**C01A2.2, Uncharacterized protein, Caenorhabditis elegans**

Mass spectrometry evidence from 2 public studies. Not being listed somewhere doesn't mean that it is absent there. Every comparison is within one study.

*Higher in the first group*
• whole Caenorhabditis elegans worms; ufd-3 mutant vs wild type: 4× (n=3)

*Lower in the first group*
• whole L1 larvae of Caenorhabditis elegans (wild type N2); UV-B (60 mJ/cm2, 6 h) vs mock treatment: 2× (n=5)
• whole L1 larvae of Caenorhabditis elegans lin-52(n771) mutants; UV-B (60 mJ/cm2, 6 h) vs mock treatment: 2.5× (n=5)